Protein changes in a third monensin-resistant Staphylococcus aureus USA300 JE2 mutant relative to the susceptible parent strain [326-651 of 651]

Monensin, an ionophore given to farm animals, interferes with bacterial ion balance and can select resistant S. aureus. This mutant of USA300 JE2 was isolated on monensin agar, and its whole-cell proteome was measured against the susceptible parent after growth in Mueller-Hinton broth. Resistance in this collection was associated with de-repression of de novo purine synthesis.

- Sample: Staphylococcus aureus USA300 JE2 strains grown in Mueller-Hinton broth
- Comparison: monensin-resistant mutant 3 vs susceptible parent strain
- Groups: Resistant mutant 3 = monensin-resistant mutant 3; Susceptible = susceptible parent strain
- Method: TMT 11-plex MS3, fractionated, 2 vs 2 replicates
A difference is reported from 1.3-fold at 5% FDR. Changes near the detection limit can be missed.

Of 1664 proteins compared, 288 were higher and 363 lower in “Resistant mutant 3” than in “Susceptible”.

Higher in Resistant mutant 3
Uncharacterized protein (SAOUHSC_01984): 1.5x, 2/2 agree; Bifunctional protein FolD (folD): 1.5x, 2/2 agree; Uncharacterized lipoprotein SAOUHSC_00053 (SAOUHSC_00053): 1.5x, 2/2 agree; Ala_racemase_N domain-containing protein (SAOUHSC_02433): 1.5x, 2/2 agree; Segregation and condensation protein B (scpB): 1.5x, 2/2 agree; Glutamine synthetase (SAOUHSC_01287): 1.5x, 2/2 agree; Na(+)/dicarboxylate symporter (SAOUHSC_03030): 1.5x, 2/2 agree; Teichoic acid ribitol-phosphate polymerase TarK (tarK): 1.5x, 2/2 agree; Biotin_lipoyl_2 domain-containing protein (SAOUHSC_02630): 1.5x, 2/2 agree; D-alanine--D-alanyl carrier protein ligase (dltA): 1.5x, 2/2 agree; Response regulator transcription factor (SAOUHSC_01314): 1.5x, 2/2 agree; Putative pyridoxal phosphate-dependent acyltransferase (SAOUHSC_00532): 1.5x, 2/2 agree; CTP synthase (pyrG): 1.5x, 2/2 agree.
HotDog ACOT-type domain-containing protein (SAOUHSC_02091): 1.5x, 2/2 agree; NADPH-dependent 7-cyano-7-deazaguanine reductase (queF): 1.5x, 2/2 agree; Mechanosensitive ion channel family protein (SAOUHSC_00344): 1.5x, 2/2 agree; Hydrolase, haloacid dehalogenase-like (SAOUHSC_00555): 1.5x, 2/2 agree; MTS domain-containing protein (SAOUHSC_00523): 1.5x, 2/2 agree; dNK domain-containing protein (SAOUHSC_00539): 1.5x, 2/2 agree; Endonuclease MutS2 (mutS2): 1.5x, 2/2 agree; NupC/NupG family nucleoside CNT transporter (SAOUHSC_00501): 1.5x, 2/2 agree; tRNA-binding domain-containing protein (SAOUHSC_01858): 1.5x, 2/2 agree; Glucosamine-6-phosphate deaminase (nagB): 1.5x, 2/2 agree; Elongation factor 4 (lepA): 1.5x, 2/2 agree; Uncharacterized protein (SAOUHSC_01074): 1.5x, 2/2 agree; Glycosyl transferase, group 1 (SAOUHSC_00974): 1.5x, 2/2 agree.
HTH merR-type domain-containing protein (SAOUHSC_01285): 1.5x, 2/2 agree; His repressor (SAOUHSC_02125): 1.4x, 2/2 agree; Cytidine deaminase (SAOUHSC_01670): 1.4x, 2/2 agree; Queuine tRNA-ribosyltransferase (tgt): 1.4x, 2/2 agree; YbhB/YbcL family Raf kinase inhibitor-like protein (SAOUHSC_00917): 1.4x, 2/2 agree; Ribosomal RNA small subunit methyltransferase E (SAOUHSC_01680): 1.4x, 2/2 agree; Pyr_redox_2 domain-containing protein (SAOUHSC_00875): 1.4x, 2/2 agree; Mevalonate kinase (SAOUHSC_00577): 1.4x, 2/2 agree; CRM domain-containing protein (SAOUHSC_01698): 1.4x, 2/2 agree; Formate--tetrahydrofolate ligase (fhs): 1.4x, 2/2 agree; GTPase HflX (hflX): 1.4x, 2/2 agree; Cof-type HAD-IIB family hydrolase (SAOUHSC_00909): 1.4x, 2/2 agree; Methylenetetrahydrofolate--tRNA-(uracil-5-)-methyltransferase TrmFO (trmFO): 1.4x, 2/2 agree.
Methyltransf_25 domain-containing protein (SAOUHSC_01694): 1.4x, 2/2 agree; N6_Mtase domain-containing protein (SAOUHSC_01821): 1.4x, 2/2 agree; MHC class II analog protein (SAOUHSC_02161): 1.4x, 2/2 agree; Fumarate hydratase class II (fumC): 1.4x, 2/2 agree; YwdI family protein (SAOUHSC_00565): 1.4x, 2/2 agree; N-acetyltransferase domain-containing protein (SAOUHSC_02248): 1.4x, 2/2 agree; 3-hydroxyacyl-[acyl-carrier-protein] dehydratase FabZ (fabZ): 1.4x, 2/2 agree; S4 RNA-binding domain-containing protein (SAOUHSC_01156): 1.4x, 2/2 agree; N-acetyltransferase domain-containing protein (SAOUHSC_00811): 1.4x, 2/2 agree; N-acetyltransferase domain-containing protein (SAOUHSC_00430): 1.4x, 2/2 agree; Arginase (SAOUHSC_02409): 1.4x, 2/2 agree; Glycine cleavage system H protein (gcvH): 1.4x, 2/2 agree; SMEK domain-containing protein (SAOUHSC_01931): 1.4x, 2/2 agree.
3-oxoacyl-[acyl-carrier-protein] reductase (SAOUHSC_01199): 1.4x, 2/2 agree; N-acetyltransferase domain-containing protein (SAOUHSC_02370): 1.4x, 2/2 agree; Regulatory protein MsrR (msrR): 1.4x, 2/2 agree; MTS domain-containing protein (SAOUHSC_00457): 1.4x, 2/2 agree; YozE_SAM_like domain-containing protein (SAOUHSC_02931): 1.4x, 2/2 agree; Thymidine kinase (tdk): 1.4x, 2/2 agree; Transcriptional regulator, MarR family (SAOUHSC_02636): 1.4x, 2/2 agree; Activator of Hsp90 ATPase homologue 1/2-like C-terminal domain-containing protein (SAOUHSC_02600): 1.4x, 2/2 agree; Phosphopentomutase (deoB): 1.4x, 2/2 agree; DNA polymerase beta (SAOUHSC_01098): 1.4x, 2/2 agree; O-acetyltransferase OatA (oatA): 1.4x, 2/2 agree; ThiF domain-containing protein (SAOUHSC_02545): 1.4x, 2/2 agree; DNA topoisomerase 3 (topB): 1.4x, 2/2 agree.
Assimilatory nitrite reductase (SAOUHSC_02683): 1.4x, 2/2 agree; Putative tRNA (cytidine(34)-2'-O)-methyltransferase (SAOUHSC_01988): 1.4x, 2/2 agree; Large ribosomal subunit protein uL16 (rplP): 1.4x, 2/2 agree; Ornithine aminotransferase (rocD): 1.4x, 2/2 agree; Acyl-CoA synthetase (SAOUHSC_01846): 1.4x, 2/2 agree; Malonyl CoA-acyl carrier protein transacylase (SAOUHSC_01198): 1.4x, 2/2 agree; Hypoxanthine phosphoribosyltransferase (SAOUHSC_00485): 1.4x, 2/2 agree; NDxxF motif lipoprotein (SAOUHSC_00362): 1.4x, 2/2 agree; Type VII secretion system protein EsaE (essE): 1.4x, 2/2 agree; Uroporphyrinogen decarboxylase (hemE): 1.4x, 2/2 agree; D-histidine (S)-2-aminobutanoyltransferase CntL (SAOUHSC_02769): 1.4x, 2/2 agree; Uridine kinase (udk): 1.4x, 2/2 agree; UPF0741 protein SAOUHSC_00580 (SAOUHSC_00580): 1.4x, 2/2 agree.
Teichoic acid glycerol-phosphate transferase (tarF): 1.4x, 2/2 agree; Ribosomal silencing factor RsfS (rsfS): 1.4x, 2/2 agree; Phosphopantetheine adenylyltransferase (coaD): 1.4x, 2/2 agree; UDP-N-acetylmuramyl tripeptide synthetase, putative (SAOUHSC_02107): 1.4x, 2/2 agree; UPF0298 protein SAOUHSC_01072 (SAOUHSC_01072): 1.4x, 2/2 agree; 2-oxoisovalerate dehydrogenase, E1 component, alpha subunit, putative (SAOUHSC_01613): 1.3x, 2/2 agree; PTS system mannitol-specific EIICB component (SAOUHSC_02400): 1.3x, 2/2 agree; UPF0354 protein SAOUHSC_01859 (SAOUHSC_01859): 1.3x, 2/2 agree; L-2,3-diaminopropanoate--citrate ligase (sbnE): 1.3x, 2/2 agree; Aminopeptidase PepS, putative (SAOUHSC_02092): 1.3x, 2/2 agree; Phosphonates import ATP-binding protein PhnC (phnC): 1.3x, 2/2 agree; Isochorismate synthase (SAOUHSC_00982): 1.3x, 2/2 agree; Lysostaphin (SAOUHSC_02464): 1.3x, 2/2 agree.
Transcription antitermination protein NusB (nusB): 1.3x, 2/2 agree; Phosphatidylglycerol lysyltransferase (mprF): 1.3x, 2/2 agree; Ribose-5-phosphate isomerase A (rpiA): 1.3x, 2/2 agree; Serine-aspartate repeat-containing protein D (sdrD): 1.3x, 2/2 agree; DhaL domain-containing protein (SAOUHSC_00656): 1.3x, 2/2 agree; UPF0223 protein SAOUHSC_01044 (SAOUHSC_01044): 1.3x, 2/2 agree; PTS system MurNAc-GlcNAc-specific EIIBC component (SAOUHSC_00158): 1.3x, 2/2 agree; Small ribosomal subunit protein uS9 (rpsI): 1.3x, 2/2 agree; Putative aldehyde dehydrogenase AldA (aldA): 1.3x, 2/2 agree; HMG-CoA synthase, putative (SAOUHSC_02860): 1.3x, 2/2 agree; RNA methyltransferase, TrmA family, putative (SAOUHSC_02113): 1.3x, 2/2 agree; Large ribosomal subunit protein uL23 (rplW): 1.3x, 2/2 agree; Large ribosomal subunit protein uL13 (rplM): 1.3x, 2/2 agree.
Nitric oxide synthase oxygenase (SAOUHSC_02134): 1.3x, 2/2 agree; tRNA dimethylallyltransferase (miaA): 1.3x, 2/2 agree; tRNA uridine 5-carboxymethylaminomethyl modification enzyme MnmG (mnmG): 1.3x, 2/2 agree; Transcriptional regulatory protein HptR (hptR): 1.3x, 2/2 agree; 53EXOc domain-containing protein (SAOUHSC_01454): 1.3x, 2/2 agree; 3-dehydroquinate dehydratase (aroD): 1.3x, 2/2 agree; Mannitol-1-phosphate 5-dehydrogenase (mtlD): 1.3x, 2/2 agree; UPF0421 protein SAOUHSC_02103 (SAOUHSC_02103): 1.3x, 2/2 agree; Large ribosomal subunit protein bL21 (rplU): 1.3x, 2/2 agree; Peptide ABC transporter, ATP-binding protein, putative (SAOUHSC_00167): 1.3x, 2/2 agree; DUF3388 domain-containing protein (SAOUHSC_01258): 1.3x, 2/2 agree; Glyco_trans_2-like domain-containing protein (SAOUHSC_00713): 1.3x, 2/2 agree; FtsK domain-containing protein (SAOUHSC_01857): 1.3x, 2/2 agree.
2,3-bisphosphoglycerate-independent phosphoglycerate mutase (gpmI): 1.3x, 2/2 agree; Chorismate_bind domain-containing protein (SAOUHSC_00723): 1.3x, 2/2 agree; Isoprenyl transferase (SAOUHSC_01237): 1.3x, 2/2 agree; Penicillin-binding protein 4, putative (SAOUHSC_00646): 1.3x, 2/2 agree; Peptidase_U32_C domain-containing protein (SAOUHSC_01716): 1.3x, 2/2 agree; Large ribosomal subunit protein bL28 (rpmB): 1.3x, 2/2 agree; Gluconate permease, putative (SAOUHSC_02806): 1.3x, 2/2 agree; N-acetyltransferase domain-containing protein (SAOUHSC_00441): 1.3x, 2/2 agree; Large ribosomal subunit protein bL19 (rplS): 1.3x, 2/2 agree.

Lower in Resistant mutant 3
Histidine protein kinase SaeS (saeS): 1.7x, 2/2 agree; Pyridoxal phosphate homeostasis protein (SAOUHSC_01153): 1.7x, 2/2 agree; 4,4'-diapophytoene desaturase (4,4'-diaponeurosporene-forming) (crtN): 1.7x, 2/2 agree; AAA_27 domain-containing protein (SAOUHSC_01974): 1.7x, 2/2 agree; Uncharacterized protein SAOUHSC_00172 (SAOUHSC_00172): 1.7x, 2/2 agree; HD domain-containing protein (SAOUHSC_00774): 1.7x, 2/2 agree; CMD domain-containing protein (SAOUHSC_02774): 1.7x, 2/2 agree; Bifunctional autolysin (atl): 1.7x, 2/2 agree; Transcriptional regulatory protein KdpE (kdpE): 1.7x, 2/2 agree; N-acetylmuramoyl-L-alanine amidase sle1 (sle1): 1.7x, 2/2 agree.
Phenol-soluble modulin export ABC transporter permease subunit PmtD (SAOUHSC_02151): 1.7x, 2/2 agree; Acyl-CoA dehydrogenase (SAOUHSC_00139): 1.7x, 2/2 agree; Putative 4-diphosphocytidyl-2-C-methyl-D-erythritol kinase (SAOUHSC_00466): 1.7x, 2/2 agree; HTH merR-type domain-containing protein (SAOUHSC_02810): 1.7x, 2/2 agree; Putative acetyltransferase SAOUHSC_00995 (SAOUHSC_00995): 1.7x, 2/2 agree; Putative septation protein SpoVG (spoVG): 1.6x, 2/2 agree; Transcriptional regulator, lysR family, putative (SAOUHSC_00434): 1.6x, 2/2 agree; DUF4064 domain-containing protein (SAOUHSC_01050): 1.6x, 2/2 agree; Type VII secretion system extracellular protein A (esxA): 1.6x, 2/2 agree; Uncharacterized protein SAOUHSC_00997 (SAOUHSC_00997): 1.6x, 2/2 agree.
Glucosamine-6-phosphate isomerase (SAOUHSC_01987): 1.6x, 2/2 agree; Pur operon repressor (SAOUHSC_00467): 1.6x, 2/2 agree; Probable DNA-directed RNA polymerase subunit delta (rpoE): 1.6x, 2/2 agree; DNA-binding protein HU, putative (SAOUHSC_01490): 1.6x, 2/2 agree; Aminotran_5 domain-containing protein (SAOUHSC_01832): 1.6x, 2/2 agree; Thioredoxin (trxA): 1.6x, 2/2 agree; YtxH domain-containing protein (SAOUHSC_01869): 1.6x, 2/2 agree; TIGR04141 family sporadically distributed protein (SAOUHSC_00030): 1.6x, 2/2 agree; Prephenate dehydrogenase (tyrA): 1.6x, 2/2 agree; Bcr/CflA family efflux transporter (SAOUHSC_02725): 1.6x, 2/2 agree.
DUF2187 domain-containing protein (SAOUHSC_00964): 1.6x, 2/2 agree; UPF0312 protein SAOUHSC_03022 (SAOUHSC_03022): 1.6x, 2/2 agree; Copper-exporting P-type ATPase (copA): 1.6x, 2/2 agree; AI-2E family transporter (SAOUHSC_01358): 1.6x, 2/2 agree; Phosphomethylpyrimidine kinase (SAOUHSC_02330): 1.6x, 2/2 agree; DNA repair protein RadA (radA): 1.6x, 2/2 agree; Glutamate racemase (murI): 1.6x, 2/2 agree; LXG domain-containing protein (SAOUHSC_00584): 1.6x, 2/2 agree; Aminopyrimidine aminohydrolase (tenA): 1.6x, 2/2 agree; Helix-turn-helix domain protein (SAOUHSC_01575): 1.6x, 2/2 agree.
Galactose-6-phosphate isomerase subunit LacA (lacA): 1.6x, 2/2 agree; Uncharacterized protein (SAOUHSC_02320): 1.6x, 2/2 agree; SigmaB regulation protein RsbU, putative (SAOUHSC_02302): 1.6x, 2/2 agree; AHS1 domain-containing protein (SAOUHSC_01712): 1.6x, 2/2 agree; Zinc metallopeptidase (SAOUHSC_01477): 1.5x, 2/2 agree; DUF2294 domain-containing protein (SAOUHSC_00141): 1.5x, 2/2 agree; Sucrose-6-phosphate hydrolase (SAOUHSC_02268): 1.5x, 2/2 agree; Amino acid ABC transporter substrate-binding protein (SAOUHSC_02699): 1.5x, 2/2 agree; PepSY domain-containing protein (SAOUHSC_00356): 1.5x, 2/2 agree; Elastin-binding protein EbpS (ebpS): 1.5x, 2/2 agree.
Thiamine-phosphate synthase (thiE): 1.5x, 2/2 agree; Uncharacterized protein SAOUHSC_00906 (SAOUHSC_00906): 1.5x, 2/2 agree; HTH gntR-type domain-containing protein (SAOUHSC_02155): 1.5x, 2/2 agree; Ribokinase (rbsK): 1.5x, 2/2 agree; N-acetyltransferase domain-containing protein (SAOUHSC_00830): 1.5x, 2/2 agree; Uncharacterized protein (SAOUHSC_00408): 1.5x, 2/2 agree; Catalase (katA): 1.5x, 2/2 agree; Uncharacterized lipoprotein SAOUHSC_00052 (SAOUHSC_00052): 1.5x, 2/2 agree; HD domain-containing protein (SAOUHSC_01973): 1.5x, 2/2 agree; ATP-dependent Clp protease proteolytic subunit (clpP): 1.5x, 2/2 agree.
Fibronectin binding protein B, putative (SAOUHSC_02802): 1.5x, 2/2 agree; LexA repressor (lexA): 1.5x, 2/2 agree; D-aminoacyl-tRNA deacylase (dtd): 1.5x, 2/2 agree; Alkaline shock protein 23 (asp23): 1.5x, 2/2 agree; SigmaB regulation protein RsbU, putative (SAOUHSC_02301): 1.5x, 2/2 agree; Argininosuccinate synthase (argG): 1.5x, 2/2 agree; GP-PDE domain-containing protein (SAOUHSC_00190): 1.5x, 2/2 agree; Metallophos domain-containing protein (SAOUHSC_01975): 1.5x, 2/2 agree; Gluconate operon transcriptional repressor, putative (SAOUHSC_02809): 1.5x, 2/2 agree; Rhodanese domain-containing protein (SAOUHSC_01874): 1.5x, 2/2 agree.
Protein NrdI (nrdI): 1.5x, 2/2 agree; Haloacid dehalogenase-like hydrolase, putative (SAOUHSC_00538): 1.5x, 2/2 agree; Sensor histidine kinase KdpD (kdpD): 1.5x, 2/2 agree; Uncharacterized protein (SAOUHSC_00134): 1.5x, 2/2 agree; Type VII secretion system accessory factor EsaA (esaA): 1.5x, 2/2 agree; TRAM domain-containing protein (SAOUHSC_00508): 1.5x, 2/2 agree; Rhodanese domain-containing protein (SAOUHSC_01630): 1.5x, 2/2 agree; ABC transporter ATP-binding protein (SAOUHSC_00647): 1.5x, 2/2 agree; 2-oxoglutarate dehydrogenase E1 component (odhA): 1.5x, 2/2 agree; Activator of Hsp90 ATPase homologue 1/2-like C-terminal domain-containing protein (SAOUHSC_02689): 1.5x, 2/2 agree.
5-oxoprolinase subunit A (pxpA): 1.5x, 2/2 agree; Phage protein (SAOUHSC_00376): 1.5x, 2/2 agree; UPF0637 protein SAOUHSC_01054 (SAOUHSC_01054): 1.5x, 2/2 agree; Cell cycle protein GpsB (gpsB): 1.5x, 2/2 agree; DoxX family protein (SAOUHSC_00716): 1.5x, 2/2 agree; Oligopeptidase F (SAOUHSC_01383): 1.5x, 2/2 agree; Conserved hypothetical phage protein (SAOUHSC_01583): 1.5x, 2/2 agree; Uncharacterized protein SAOUHSC_01349 (SAOUHSC_01349): 1.5x, 2/2 agree; VOC domain-containing protein (SAOUHSC_01604): 1.5x, 2/2 agree; 30S ribosomal protein S1 (SAOUHSC_01493): 1.5x, 2/2 agree.
ABC transporter domain-containing protein (SAOUHSC_00249): 1.5x, 2/2 agree; UPF0478 protein SAOUHSC_01855 (SAOUHSC_01855): 1.5x, 2/2 agree; DUF871 domain-containing protein (SAOUHSC_00156): 1.5x, 2/2 agree; Aldo_ket_red domain-containing protein (SAOUHSC_01594): 1.5x, 2/2 agree; SBP_bac_5 domain-containing protein (SAOUHSC_00170): 1.4x, 2/2 agree; PTS system, fructose-specific IIABC component, putative (SAOUHSC_02975): 1.4x, 2/2 agree; Anti-sigma-B factor antagonist (rsbV): 1.4x, 2/2 agree; VOC domain-containing protein (SAOUHSC_02828): 1.4x, 2/2 agree; ABC transporter domain-containing protein (SAOUHSC_02619): 1.4x, 2/2 agree; ROK family protein (SAOUHSC_00296): 1.4x, 2/2 agree.
Uncharacterized protein SAOUHSC_02013 (SAOUHSC_02013): 1.4x, 2/2 agree; TIGR01741 family protein (SAOUHSC_00277): 1.4x, 2/2 agree; Transcriptional repressor NrdR (nrdR): 1.4x, 2/2 agree; Low temperature requirement protein A (SAOUHSC_00335): 1.4x, 2/2 agree; Tyrosine recombinase XerC (xerC): 1.4x, 2/2 agree; Thiol peroxidase (tpx): 1.4x, 2/2 agree; Choline transporter, putative (SAOUHSC_02937): 1.4x, 2/2 agree; Oligoendopeptidase F (SAOUHSC_00937): 1.4x, 2/2 agree; 4HBT domain-containing protein (SAOUHSC_00881): 1.4x, 2/2 agree; Uncharacterized lipoprotein SAOUHSC_00405 (SAOUHSC_00405): 1.4x, 2/2 agree.
Diadenylate cyclase (dacA): 1.4x, 2/2 agree; Transketolase (SAOUHSC_01337): 1.4x, 2/2 agree; D-alanine aminotransferase (SAOUHSC_01867): 1.4x, 2/2 agree; NADPH-dependent oxidoreductase (nfrA): 1.4x, 2/2 agree; NERD domain-containing protein (SAOUHSC_01908): 1.4x, 2/2 agree; Lactose phosphotransferase system repressor (SAOUHSC_02585): 1.4x, 2/2 agree; HTH arsR-type domain-containing protein (SAOUHSC_02388): 1.4x, 2/2 agree; NUDIX domain protein (SAOUHSC_01593): 1.4x, 2/2 agree; AHS1 domain-containing protein (SAOUHSC_00726): 1.4x, 2/2 agree; DUF3899 domain-containing protein (SAOUHSC_00922): 1.4x, 2/2 agree.
Putative mRNA interferase YoeB (SAOUHSC_02756): 1.4x, 2/2 agree; YbbR-like domain-containing protein (SAOUHSC_02406): 1.4x, 2/2 agree; Fido domain-containing protein (SAOUHSC_01706): 1.4x, 2/2 agree; HTH gntR-type domain-containing protein (SAOUHSC_01254): 1.4x, 2/2 agree; Nitroreductase domain-containing protein (SAOUHSC_02258): 1.4x, 2/2 agree; S-ribosylhomocysteine lyase (luxS): 1.4x, 2/2 agree; 4,4'-diapophytoene synthase (crtM): 1.4x, 2/2 agree; HIT domain-containing protein (SAOUHSC_01968): 1.4x, 2/2 agree; DUF805 domain-containing protein (SAOUHSC_02620): 1.4x, 2/2 agree; Magnesium transporter MgtE (SAOUHSC_00945): 1.4x, 2/2 agree.
ABC transporter domain protein (SAOUHSC_00731): 1.4x, 2/2 agree; Uncharacterized protein (SAOUHSC_01025): 1.4x, 2/2 agree; UPF0297 protein SAOUHSC_01721 (SAOUHSC_01721): 1.4x, 2/2 agree; Uncharacterized protein SAOUHSC_02783 (SAOUHSC_02783): 1.4x, 2/2 agree; Peptidase C45 hydrolase domain-containing protein (SAOUHSC_02146): 1.4x, 2/2 agree; Protein-arginine kinase activator protein (mcsA): 1.4x, 2/2 agree; RidA family protein (SAOUHSC_00468): 1.4x, 2/2 agree; Trans-sulfuration enzyme family protein, putative (SAOUHSC_00422): 1.4x, 2/2 agree; HTH-type transcriptional regulator (SAOUHSC_02935): 1.4x, 2/2 agree; Tyrosine recombinase XerD (xerD): 1.4x, 2/2 agree.
Fructose-1,6-bisphosphate aldolase (SAOUHSC_02366): 1.4x, 2/2 agree; DNA replication and repair protein RecF (recF): 1.4x, 2/2 agree; HTH tetR-type domain-containing protein (SAOUHSC_02891): 1.4x, 2/2 agree; NAD(P)-bd_dom domain-containing protein (SAOUHSC_02387): 1.4x, 2/2 agree; Protein/nucleic acid deglycase HchA (hchA): 1.4x, 2/2 agree; Glycerol-3-phosphate transporter (SAOUHSC_00317): 1.4x, 2/2 agree; Amino acid ABC transporter, permease protein, putative (SAOUHSC_00732): 1.4x, 2/2 agree; Glutamyl-tRNA(Gln) amidotransferase subunit A (gatA): 1.4x, 2/2 agree; Putative_PNPOx domain-containing protein (SAOUHSC_02665): 1.4x, 2/2 agree; Ribulose-5-phosphate reductase 1 (tarJ): 1.4x, 2/2 agree.
YtxH domain-containing protein (SAOUHSC_01969): 1.4x, 2/2 agree; Uncharacterized protein (SAOUHSC_00085): 1.4x, 2/2 agree; Glyoxalase-like_dom domain-containing protein (SAOUHSC_02529): 1.4x, 2/2 agree; Two-component response regulator, putative (SAOUHSC_01800): 1.4x, 2/2 agree; M20_dimer domain-containing protein (SAOUHSC_00057): 1.4x, 2/2 agree; Fructose-bisphosphate aldolase class 1 (fda): 1.4x, 2/2 agree; Cytosolic protein (SAOUHSC_00407): 1.4x, 2/2 agree; Iron-sulfur cluster regulator IscR (SAOUHSC_01732): 1.4x, 2/2 agree; Ribonucleoside-diphosphate reductase (SAOUHSC_00742): 1.4x, 2/2 agree; Uncharacterized protein (SAOUHSC_01831): 1.4x, 2/2 agree.
Tagatose-6-phosphate kinase (lacC): 1.4x, 2/2 agree; Primosomal protein DnaI (SAOUHSC_01791): 1.3x, 2/2 agree; HTH cro/C1-type domain-containing protein (SAOUHSC_00331): 1.3x, 2/2 agree; Epimerase/dehydratase, putative (SAOUHSC_02737): 1.3x, 2/2 agree; DoxX family protein (SAOUHSC_02994): 1.3x, 2/2 agree; HTH dtxR-type domain-containing protein (SAOUHSC_00638): 1.3x, 2/2 agree; HTH lysR-type domain-containing protein (SAOUHSC_02852): 1.3x, 2/2 agree; ACPS domain-containing protein (SAOUHSC_00145): 1.3x, 2/2 agree; Phosphate import ATP-binding protein PstB (pstB): 1.3x, 2/2 agree; ATP-dependent helicase/deoxyribonuclease subunit B (addB): 1.3x, 2/2 agree.
Cardiolipin synthase (SAOUHSC_02323): 1.3x, 2/2 agree; Putative membrane protein insertion efficiency factor (SAOUHSC_01914): 1.3x, 2/2 agree; 5_nucleotid_C domain-containing protein (SAOUHSC_00960): 1.3x, 2/2 agree; DNA mismatch repair protein MutL (mutL): 1.3x, 2/2 agree; Uncharacterized protein (SAOUHSC_02010): 1.3x, 2/2 agree; Ribonucleoside-diphosphate reductase (SAOUHSC_00743): 1.3x, 2/2 agree; Branched-chain amino acid transport system carrier protein (SAOUHSC_00151): 1.3x, 2/2 agree; Methionyl-tRNA formyltransferase (fmt): 1.3x, 2/2 agree; Aspartyl/glutamyl-tRNA(Asn/Gln) amidotransferase subunit B (gatB): 1.3x, 2/2 agree; Transcriptional regulator, putative (SAOUHSC_01602): 1.3x, 2/2 agree.
3-dmu-9_3-mt domain-containing protein (SAOUHSC_01174): 1.3x, 2/2 agree; Abhydrolase_3 domain-containing protein (SAOUHSC_02627): 1.3x, 2/2 agree; Uncharacterized protein (SAOUHSC_02628): 1.3x, 2/2 agree; Phosphoglucosamine mutase (glmM): 1.3x, 2/2 agree; Micrococcal nuclease (SAOUHSC_00818): 1.3x, 2/2 agree; Uncharacterized protein (SAOUHSC_00690): 1.3x, 2/2 agree; Aerobic glycerol-3-phosphate dehydrogenase (glpD): 1.3x, 2/2 agree; Beta sliding clamp (SAOUHSC_00002): 1.3x, 2/2 agree; DivIVA domain-containing protein (SAOUHSC_01158): 1.3x, 2/2 agree; 6-phospho-beta-galactosidase (lacG): 1.3x, 2/2 agree.
Lysostaphin resistance protein A (lyrA): 1.3x, 2/2 agree; MFS domain-containing protein (SAOUHSC_02420): 1.3x, 2/2 agree; Thioredoxin, putative (SAOUHSC_00834): 1.3x, 2/2 agree; Insulinase family protein (SAOUHSC_01256): 1.3x, 2/2 agree; Serine-protein kinase RsbW (rsbW): 1.3x, 2/2 agree; Transcriptional regulator, Fur, putative (SAOUHSC_01592): 1.3x, 2/2 agree; Alkyl hydroperoxide reductase subunit F (ahpF): 1.3x, 2/2 agree; Cell division protein FtsZ (ftsZ): 1.3x, 2/2 agree; YggT family protein (SAOUHSC_01155): 1.3x, 2/2 agree; Probable cell wall amidase LytH (lytH): 1.3x, 2/2 agree.